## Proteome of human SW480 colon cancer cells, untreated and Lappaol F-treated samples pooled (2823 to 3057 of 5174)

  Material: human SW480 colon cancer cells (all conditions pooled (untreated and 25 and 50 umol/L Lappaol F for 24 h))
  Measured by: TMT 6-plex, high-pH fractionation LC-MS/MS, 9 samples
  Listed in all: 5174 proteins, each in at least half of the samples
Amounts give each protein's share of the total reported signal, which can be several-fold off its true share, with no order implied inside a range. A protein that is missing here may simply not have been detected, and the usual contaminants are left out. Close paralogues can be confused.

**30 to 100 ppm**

| Symbol | Accession | Protein |
| --- | --- | --- |
| AASDHPPT | Q9NRN7 | L-aminoadipate-semialdehyde dehydrogenase-phosphopantetheinyl transferase |
| ACBD6 | Q9BR61 | Acyl-CoA-binding domain-containing protein 6 |
| ACTR10 | Q9NZ32 | Actin-related protein 10 |
| ADK | P55263 | Adenosine kinase |
| AHNAK2 | Q8IVF2 | Protein AHNAK2 |
| AIFM2 | Q9BRQ8 | Ferroptosis suppressor protein 1 |
| ALG5 | Q9Y673 | Dolichyl-phosphate beta-glucosyltransferase |
| AP1M2 | Q9Y6Q5 | AP-1 complex subunit mu-2 |
| ARF6 | P62330 | ADP-ribosylation factor 6 |
| ARFGAP3 | Q9NP61 | ADP-ribosylation factor GTPase-activating protein 3 |
| ARHGAP17 | Q68EM7 | Rho GTPase-activating protein 17 |
| ARHGAP35 | Q9NRY4 | Rho GTPase-activating protein 35 |
| ARHGEF10 | O15013 | Rho guanine nucleotide exchange factor 10 |
| ARK2N | Q96B23 | Protein ARK2N |
| ARL1 | P40616 | ADP-ribosylation factor-like protein 1 |
| ARL6IP1 | Q15041 | ADP-ribosylation factor-like protein 6-interacting protein 1 |
| ATG3 | Q9NT62 | Ubiquitin-like-conjugating enzyme ATG3 |
| ATL2 | Q8NHH9 | Atlastin-2 |
| ATP1A3 | P13637 | Sodium/potassium-transporting ATPase subunit alpha-3 |
| ATP5F1EP2/ATP5F1E | Q5VTU8 | ATP synthase subunit epsilon-like protein, mitochondrial |
| BACC1 | Q8IXM2 | BPTF-associated chromatin complex component 1 |
| BLM | P54132 | RecQ-like DNA helicase BLM |
| BUB1B | O60566 | Mitotic checkpoint serine/threonine-protein kinase BUB1 beta |
| C14orf119 | Q9NWQ9 | Uncharacterized protein C14orf119 |
| CA2 | P00918 | Carbonic anhydrase 2 |
| CAMK2G/CAMK2B | Q13555 | Calcium/calmodulin-dependent protein kinase type II subunit gamma |
| CAMSAP3 | Q9P1Y5 | Calmodulin-regulated spectrin-associated protein 3 |
| CAPZA2 | P47755 | F-actin-capping protein subunit alpha-2 |
| CCDC22 | O60826 | Coiled-coil domain-containing protein 22 |
| CCDC93 | Q567U6 | Coiled-coil domain-containing protein 93 |
| CCNB1 | P14635 | G2/mitotic-specific cyclin-B1 |
| CD47 | Q08722 | Leukocyte surface antigen CD47 |
| CDCA2 | Q69YH5 | Cell division cycle-associated protein 2 |
| CDK12 | Q9NYV4 | Cyclin-dependent kinase 12 |
| CDK5 | Q00535 | Cyclin-dependent kinase 5 |
| CDK5RAP1 | Q96SZ6 | Mitochondrial tRNA methylthiotransferase CDK5RAP1 |
| CDKAL1 | Q5VV42 | Threonylcarbamoyladenosine tRNA methylthiotransferase |
| CENPF | P49454 | Centromere protein F |
| CHMP2B | Q9UQN3 | Charged multivesicular body protein 2b |
| CHPF | Q8IZ52 | Chondroitin sulfate synthase 2 |
| CLN5 | O75503 | Bis(monoacylglycero)phosphate synthase CLN5 |
| CNOT10 | Q9H9A5 | CCR4-NOT transcription complex subunit 10 |
| COA6 | Q5JTJ3 | Cytochrome c oxidase assembly factor 6 homolog |
| COG1 | Q8WTW3 | Conserved oligomeric Golgi complex subunit 1 |
| COG5 | Q9UP83 | Conserved oligomeric Golgi complex subunit 5 |
| CROCC | Q5TZA2 | Rootletin |
| CTBP1 | Q13363 | C-terminal-binding protein 1 |
| CUL4A | Q13619 | Cullin-4A |
| CUL5 | Q93034 | Cullin-5 |
| CXXC1 | Q9P0U4 | CXXC-type zinc finger protein 1 |
| CYB5R1 | Q9UHQ9 | NADH-cytochrome b5 reductase 1 |
| DGKA | P23743 | Diacylglycerol kinase alpha |
| DHRS7 | Q9Y394 | Dehydrogenase/reductase SDR family member 7 |
| DMAP1 | Q9NPF5 | DNA methyltransferase 1-associated protein 1 |
| DOHH | Q9BU89 | Deoxyhypusine hydroxylase |
| DPH1 | Q9BZG8 | 2-(3-amino-3-carboxypropyl)histidine synthase subunit 1 |
| DUSP11 | O75319 | RNA/RNP complex-1-interacting phosphatase |
| DUSP23 | Q9BVJ7 | Dual specificity protein phosphatase 23 |
| ECSIT | Q9BQ95 | Evolutionarily conserved signaling intermediate in Toll pathway, mitochondrial |
| EEFSEC | P57772 | Selenocysteine-specific elongation factor |
| EIF1/EIF1B | P41567 | Eukaryotic translation initiation factor 1 |
| ELMO2 | Q96JJ3 | Engulfment and cell motility protein 2 |
| ELP3 | Q9H9T3 | Elongator complex protein 3 |
| EPS8 | Q12929 | Epidermal growth factor receptor kinase substrate 8 |
| ERCC2 | P18074 | General transcription and DNA repair factor IIH helicase subunit XPD |
| ERMP1 | Q7Z2K6 | Endoplasmic reticulum metallopeptidase 1 |
| ESRP2 | Q9H6T0 | Epithelial splicing regulatory protein 2 |
| EXOC8 | Q8IYI6 | Exocyst complex component 8 |
| EXOSC8 | Q96B26 | Exosome complex component RRP43 |
| EZH2 | Q15910 | Histone-lysine N-methyltransferase EZH2 |
| F13A1 | P00488 | Coagulation factor XIII A chain |
| FBXO22 | Q8NEZ5 | F-box only protein 22 |
| FBXO30 | Q8TB52 | F-box only protein 30 |
| FDX1 | P10109 | Adrenodoxin, mitochondrial |
| FHOD1 | Q9Y613 | FH1/FH2 domain-containing protein 1 |
| GBE1 | Q04446 | 1,4-alpha-glucan-branching enzyme |
| GFPT2 | O94808 | Glutamine--fructose-6-phosphate aminotransferase [isomerizing] 2 |
| GGA2 | Q9UJY4 | ADP-ribosylation factor-binding protein GGA2 |
| GGH | Q92820 | Gamma-glutamyl hydrolase |
| GLCE | O94923 | D-glucuronyl C5-epimerase |
| GPATCH1 | Q9BRR8 | G patch domain-containing protein 1 |
| GTSF1 | Q8WW33 | Gametocyte-specific factor 1 |
| HEATR3 | Q7Z4Q2 | HEAT repeat-containing protein 3 |
| HLA-B | P01889 | HLA class I histocompatibility antigen, B alpha chain |
| HSF1 | Q00613 | Heat shock factor protein 1 |
| HSPA12A | O43301 | Heat shock 70 kDa protein 12A |
| IDH3G | P51553 | Isocitrate dehydrogenase [NAD] subunit gamma, mitochondrial |
| IKBKG | Q9Y6K9 | NF-kappa-B essential modulator |
| INTS10 | Q9NVR2 | Integrator complex subunit 10 |
| ITSN2 | Q9NZM3 | Intersectin-2 |
| KAT7 | O95251 | Histone acetyltransferase KAT7 |
| KIN | O60870 | DNA/RNA-binding protein KIN17 |
| KLC3 | Q6P597 | Kinesin light chain 3 |
| KLHDC4 | Q8TBB5 | Kelch domain-containing protein 4 |
| LAMTOR2 | Q9Y2Q5 | Ragulator complex protein LAMTOR2 |
| LEMD3 | Q9Y2U8 | Inner nuclear membrane protein Man1 |
| LRRC40 | Q9H9A6 | Leucine-rich repeat-containing protein 40 |
| LSM12 | Q3MHD2 | Protein LSM12 |
| LSM4 | Q9Y4Z0 | U6 snRNA-associated Sm-like protein LSm4 |
| MAGT1 | Q9H0U3 | Dolichyl-diphosphooligosaccharide--protein glycosyltransferase subunit MAGT1 |
| MAPT | P10636 | Microtubule-associated protein tau |
| MED14 | O60244 | Mediator of RNA polymerase II transcription subunit 14 |
| MED16 | Q9Y2X0 | Mediator of RNA polymerase II transcription subunit 16 |
| METTL1 | Q9UBP6 | tRNA (guanine-N(7)-)-methyltransferase |
| MIF | P14174 | Macrophage migration inhibitory factor |
| MMTAG2 | Q9BU76 | Multiple myeloma tumor-associated protein 2 |
| MNAT1 | P51948 | CDK-activating kinase assembly factor MAT1 |
| MON2 | Q7Z3U7 | Protein MON2 homolog |
| MORF4L2 | Q15014 | Mortality factor 4-like protein 2 |
| MPP7 | Q5T2T1 | MAGUK p55 subfamily member 7 |
| MRPL17 | Q9NRX2 | Large ribosomal subunit protein bL17m |
| MRPL58 | Q14197 | Large ribosomal subunit protein mL62 |
| MRPS12 | O15235 | Small ribosomal subunit protein uS12m |
| MRPS2 | Q9Y399 | Small ribosomal subunit protein uS2m |
| MRPS28 | Q9Y2Q9 | Small ribosomal subunit protein bS1m |
| MRPS6 | P82932 | Small ribosomal subunit protein bS6m |
| MSTO1 | Q9BUK6 | Protein misato homolog 1 |
| MTPAP | Q9NVV4 | Poly(A) RNA polymerase, mitochondrial |
| MXRA7 | P84157 | Matrix-remodeling-associated protein 7 |
| MYCBP | Q99417 | c-Myc-binding protein |
| NACC1 | Q96RE7 | Nucleus accumbens-associated protein 1 |
| NAE1 | Q13564 | NEDD8-activating enzyme E1 regulatory subunit |
| NCK2 | O43639 | Cytoplasmic protein NCK2 |
| NDRG1 | Q92597 | Protein NDRG1 |
| NDUFAF3 | Q9BU61 | NADH dehydrogenase [ubiquinone] 1 alpha subcomplex assembly factor 3 |
| NDUFB4 | O95168 | NADH dehydrogenase [ubiquinone] 1 beta subcomplex subunit 4 |
| NDUFB5 | O43674 | NADH dehydrogenase [ubiquinone] 1 beta subcomplex subunit 5, mitochondrial |
| NDUFB8 | O95169 | NADH dehydrogenase [ubiquinone] 1 beta subcomplex subunit 8, mitochondrial |
| NDUFB9 | Q9Y6M9 | NADH dehydrogenase [ubiquinone] 1 beta subcomplex subunit 9 |
| NEU1 | Q99519 | Sialidase-1 |
| NFIC/NFIB/NFIX | P08651 | Nuclear factor 1 C-type |
| NFKB1 | P19838 | Nuclear factor NF-kappa-B p105 subunit |
| NOL10 | Q9BSC4 | Nucleolar protein 10 |
| NPM3 | O75607 | Nucleoplasmin-3 |
| NSMCE4A | Q9NXX6 | Non-structural maintenance of chromosomes element 4 homolog A |
| NSUN4 | Q96CB9 | 5-cytosine rRNA methyltransferase NSUN4 |
| NT5C | Q8TCD5 | 5'(3')-deoxyribonucleotidase, cytosolic type |
| NT5DC2 | Q9H857 | 5'-nucleotidase domain-containing protein 2 |
| NUDT3 | O95989 | Diphosphoinositol polyphosphate phosphohydrolase 1 |
| OSBPL11 | Q9BXB4 | Oxysterol-binding protein-related protein 11 |
| PAIP2 | Q9BPZ3 | Polyadenylate-binding protein-interacting protein 2 |
| PBDC1 | Q9BVG4 | Protein PBDC1 |
| PBXIP1 | Q96AQ6 | Pre-B-cell leukemia transcription factor-interacting protein 1 |
| PCCB | P05166 | Propionyl-CoA carboxylase beta chain, mitochondrial |
| PCLAF | Q15004 | PCNA-associated factor |
| PCNP | Q8WW12 | PEST proteolytic signal-containing nuclear protein |
| PDCD2 | Q16342 | Programmed cell death protein 2 |
| PDHX | O00330 | Pyruvate dehydrogenase protein X component, mitochondrial |
| PDXP | Q96GD0 | Chronophin |
| PEA15 | Q15121 | Astrocytic phosphoprotein PEA-15 |
| PEF1 | Q9UBV8 | Peflin |
| PELP1 | Q8IZL8 | Proline-, glutamic acid- and leucine-rich protein 1 |
| PGRMC2 | O15173 | Membrane-associated progesterone receptor component 2 |
| PHPT1 | Q9NRX4 | 14 kDa phosphohistidine phosphatase |
| PI4KA | P42356 | Phosphatidylinositol 4-kinase alpha |
| PITHD1 | Q9GZP4 | PITH domain-containing protein 1 |
| PKN1 | Q16512 | Serine/threonine-protein kinase N1 |
| PLBD2 | Q8NHP8 | Putative phospholipase B-like 2 |
| PNKP | Q96T60 | Bifunctional polynucleotide phosphatase/kinase |
| POGLUT3 | Q7Z4H8 | Protein O-glucosyltransferase 3 |
| POLR2D | O15514 | DNA-directed RNA polymerase II subunit RPB4 |
| POM121 | Q96HA1 | Nuclear envelope pore membrane protein POM 121 |
| PPCS | Q9HAB8 | Phosphopantothenate--cysteine ligase |
| PPM1D | O15297 | Protein phosphatase 1D |
| PPM1F | P49593 | Protein phosphatase 1F |
| PPP1CB | P62140 | Serine/threonine-protein phosphatase PP1-beta catalytic subunit |
| PPP1R18 | Q6NYC8 | Phostensin |
| PPP1R2/PPP1R2B | P41236 | Protein phosphatase inhibitor 2 |
| PRKCZ | Q05513 | Protein kinase C zeta type |
| PRPS1 | P60891 | Ribose-phosphate pyrophosphokinase 1 |
| PSME3IP1 | Q9GZU8 | PSME3-interacting protein |
| PTCD1 | O75127 | Pentatricopeptide repeat-containing protein 1, mitochondrial |
| PURB | Q96QR8 | Transcriptional regulator protein Pur-beta |
| PWP1 | Q13610 | Periodic tryptophan protein 1 homolog |
| RABGAP1L | Q5R372 | Rab GTPase-activating protein 1-like |
| RB1 | P06400 | Retinoblastoma-associated protein |
| RBMX2 | Q9Y388 | RNA-binding motif protein, X-linked 2 |
| RDH13 | Q8NBN7 | Retinol dehydrogenase 13 |
| RIC8A | Q9NPQ8 | Chaperone Ric-8A |
| RP2 | O75695 | Protein XRP2 |
| RPL36AL | Q969Q0 | Ribosomal protein eL42-like |
| RPL38 | P63173 | Large ribosomal subunit protein eL38 |
| RPL7L1 | Q6DKI1 | Ribosomal protein uL30-like |
| RRP7A | Q9Y3A4 | Ribosomal RNA-processing protein 7 homolog A |
| RSBN1 | Q5VWQ0 | Lysine-specific demethylase 9 |
| RWDD1 | Q9H446 | RWD domain-containing protein 1 |
| SACM1L | Q9NTJ5 | Phosphatidylinositol-3-phosphatase SAC1 |
| SCYL2 | Q6P3W7 | SCY1-like protein 2 |
| SDSL | Q96GA7 | Serine dehydratase-like |
| SETD2 | Q9BYW2 | Histone-lysine N-methyltransferase SETD2 |
| SKIC8 | Q9GZS3 | Superkiller complex protein 8 |
| SLAIN2 | Q9P270 | SLAIN motif-containing protein 2 |
| SMAD4 | Q13485 | Mothers against decapentaplegic homolog 4 |
| SMARCA1 | P28370 | SWI/SNF-related matrix-associated actin-dependent regulator of chromatin subfamily A member 1 |
| SNF8 | Q96H20 | Vacuolar-sorting protein SNF8 |
| SNX12 | Q9UMY4 | Sorting nexin-12 |
| SP3 | Q02447 | Transcription factor Sp3 |
| SPTY2D1 | Q68D10 | Protein SPT2 homolog |
| SQLE | Q14534 | Squalene monooxygenase |
| STAMBP | O95630 | STAM-binding protein |
| STK26 | Q9P289 | Serine/threonine-protein kinase 26 |
| TACC1 | O75410 | Transforming acidic coiled-coil-containing protein 1 |
| TACC3 | Q9Y6A5 | Transforming acidic coiled-coil-containing protein 3 |
| TBC1D2 | Q9BYX2 | TBC1 domain family member 2A |
| TBL1XR1/TBL1Y/TBL1X | Q9BZK7 | F-box-like/WD repeat-containing protein TBL1XR1 |
| TERF2IP | Q9NYB0 | Telomeric repeat-binding factor 2-interacting protein 1 |
| TEX10 | Q9NXF1 | Testis-expressed protein 10 |
| TMED2 | Q15363 | Transmembrane emp24 domain-containing protein 2 |
| TNK1 | Q13470 | Non-receptor tyrosine-protein kinase TNK1 |
| TNPO2 | O14787 | Transportin-2 |
| TOMM5 | Q8N4H5 | Mitochondrial import receptor subunit TOM5 homolog |
| TRIP11 | Q15643 | Thyroid receptor-interacting protein 11 |
| TRNAU1AP | Q9NX07 | tRNA selenocysteine 1-associated protein 1 |
| TST | Q16762 | Thiosulfate sulfurtransferase |
| TUT7 | Q5VYS8 | Terminal uridylyltransferase 7 |
| TXNDC12 | O95881 | Thioredoxin domain-containing protein 12 |
| UBA5 | Q9GZZ9 | Ubiquitin-like modifier-activating enzyme 5 |
| UBE2D3 | P61077 | Ubiquitin-conjugating enzyme E2 D3 |
| UBXN7 | O94888 | UBX domain-containing protein 7 |
| URGCP | Q8TCY9 | Up-regulator of cell proliferation |
| UTP23 | Q9BRU9 | rRNA-processing protein UTP23 homolog |
| UTRN | P46939 | Utrophin |
| VAMP7 | P51809 | Vesicle-associated membrane protein 7 |
| VPS52 | Q8N1B4 | Vacuolar protein sorting-associated protein 52 homolog |
| WBP4 | O75554 | WW domain-binding protein 4 |
| WDR45B | Q5MNZ6 | WD repeat domain phosphoinositide-interacting protein 3 |
| WIPF2 | Q8TF74 | WAS/WASL-interacting protein family member 2 |
| WIZ | O95785 | Protein Wiz |
| YRDC | Q86U90 | Threonylcarbamoyl-AMP synthase |
| ZC2HC1A | Q96GY0 | Zinc finger C2HC domain-containing protein 1A |
| ZC3H18 | Q86VM9 | Zinc finger CCCH domain-containing protein 18 |
| ZDHHC13 | Q8IUH4 | Palmitoyltransferase ZDHHC13 |
| ZFAND1 | Q8TCF1 | AN1-type zinc finger protein 1 |
| ZNF280C | Q8ND82 | Zinc finger protein 280C |
| ZNF512 | Q96ME7 | Zinc finger protein 512 |